# purH – Bifunctional purine biosynthesis protein PurH in Lactococcus lactis

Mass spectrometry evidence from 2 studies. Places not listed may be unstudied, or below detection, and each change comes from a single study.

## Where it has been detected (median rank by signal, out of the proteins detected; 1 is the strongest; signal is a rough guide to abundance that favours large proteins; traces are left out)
cultured cells  rank 280 of 890 (1 study)
cultured cells  rank 360 of 1000 (1 study)

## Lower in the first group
pH 8 vs pH 6 [Lactococcus lactis subsp. lactis biovar diacetylactis FM03 cells from lactose-limited chemostats]: 1.8x (n=4)